== NADH-ubiquinone oxidoreductase 75 kDa subunit, mitochondrial (5576501) in Aedes aegypti ==

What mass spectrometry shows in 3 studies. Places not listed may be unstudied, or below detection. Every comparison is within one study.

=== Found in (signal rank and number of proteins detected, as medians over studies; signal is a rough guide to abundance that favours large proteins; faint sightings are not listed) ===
* testis (Aedes aegypti with Wolbachia pipientis) — no. 140 of 2400 (1 study)
* larva — no. 140 of 860 (1 study)
* embryo (Aedes aegypti with Wolbachia pipientis) — no. 400 of 1000 (1 study)
* Aag-2 cells (Aedes aegypti with Chikungunya virus) — no. 510 of 1300 (1 study)
* Aag-2 cells — no. 550 of 1400 (1 study)

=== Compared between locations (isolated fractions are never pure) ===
* early embryo vs testis — Aedes aegypti — 2.5-fold lower (n=3)